# Oryza sativa Os12g0105700 (Os12g0105700 protein)

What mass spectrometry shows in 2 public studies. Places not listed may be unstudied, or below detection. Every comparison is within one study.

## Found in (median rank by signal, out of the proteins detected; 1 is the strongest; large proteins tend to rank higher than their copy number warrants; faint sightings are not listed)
leaf	no. 2500 of 7700 (2 studies, 1900 to 3200)
seed	no. 2800 of 6000 (1 study)

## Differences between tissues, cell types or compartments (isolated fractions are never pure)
seed vs leaf, in Oryza sativa: 1.8× lower (n=3)